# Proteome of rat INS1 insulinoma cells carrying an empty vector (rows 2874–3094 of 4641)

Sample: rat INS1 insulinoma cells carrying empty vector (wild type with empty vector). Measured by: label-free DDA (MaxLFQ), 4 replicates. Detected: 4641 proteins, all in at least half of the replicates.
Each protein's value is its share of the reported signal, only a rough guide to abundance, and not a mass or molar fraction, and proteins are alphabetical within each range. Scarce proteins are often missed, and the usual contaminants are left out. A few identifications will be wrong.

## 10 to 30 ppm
A0A0G2K1N9
Aar2
Aatf
Acsf3
Agap3
Agtrap
Ahsa2
Aldh4a1
Aldh6a1
Alkbh5
Ankrd28
Ap1s1
Ap2s1
Apoo
Arf6
Arhgef16
Arid1a
Arid1b
Atpaf2
Aurkb
Avl9
Bckdha
Braf
Brd3
Btbd8
Bud23
Cacnb3
Cadm4
Camlg
Cbfb
Cbx8
Cdipt
Cdkn2aip
Chm
Chmp1a
Chmp2b
Chp1
Cirbp
Clic5
Clpx
Cnot2
Coil
Cpt1a
Creg1
Creld1
Crtc1
Dars2
Dctn6
Ddah2
Ddi2
Ddx24
Dffa
Dido1
Dnajb6
Dnajc21
Eif1a
Eif4e2
Eipr1
Emc10
Eml4
Ephx2
Espn
Exoc3
Exosc4
Exosc6
Fbxo7
Gabarap
Gadd45gip1
Galk2
Galnt7
Gcc2
Ghitm
Gigyf2
Glod5
Glrx5
GLTP
Glyr1
Gnaz
Gorasp2
Gosr1
Gprasp2
Gsn
Heatr3
Hexim1
Hgh1
Hmbs
Ifi30
Inpp1
Isca1
Jade3
Kif22
Knl1
Krt7
Leo1
Lsm5
Lss
Lyrm4
Lzic
M0RBV9
Map4k4
Map7d1
Mapk8ip3
Mavs
Mbd3
Mbp
Mccc1
Mecp2
Mfsd10
Minpp1
Mov10
Mpc2
Mpdu1
Mpp7
Mrpl17
Mrpl4
Mrpl44
Mrps16
Mrps17
Mslnl
Myl6b
Mylk
Ndufa11
Ndufaf4
Nfkb1
Nhp2
Nip7
Nmd3
Nol9
Npc2
Nt5c3a
Nt5e
Nubp1
Nup160
Ogfod1
Pafah2
Palm
Pbrm1
Pcid2
Pclo
Pcyox1l
Pcyt2
Pde4dip
Pdhx
Pgghg
Pi4k2a
Pigt
Pip4k2a
Pmf1
Polr1a
Polr2i
Polr2l
Ppp4r3a
Ppp6r2
Prkcb
Prkrip1
Prmt3
Prpf38a
Psmg2
Ptdss1
Ptprf
Pwp1
Qng1
Rab23
Rab4a
Rabgap1
Rabgef1
Racgap1
Ralgapb
Rbm28
Rbm42
Retsat
Rnaset2
Rragc
Rrm2
Rrp9
Rsl24d1
Rtn4ip1
Safb2
Sbno1
Scarb1
Sdf2l1
Sec11c
Setd1a
Setd3
Sh3bgrl2
Slc38a3
Snx6
Src
Srp19
Srxn1
Ssu72
Stmn3
Stx4
Tars2
Tbcc
Tbcel
Thumpd1
Tma7
Tmem11
Tomm20
Tox4
Tpd52l1
Trim27
Trmt10a
Ubac1
Ube2d2
Ubl5
Ugt8
Utp25
Wasf1
Wdr11
Wdr33
Wdr44
Wdr45b
Wdr74
Wdr82
Wif1
Zc3h11a
Zfp512
Zfp638
Zmynd8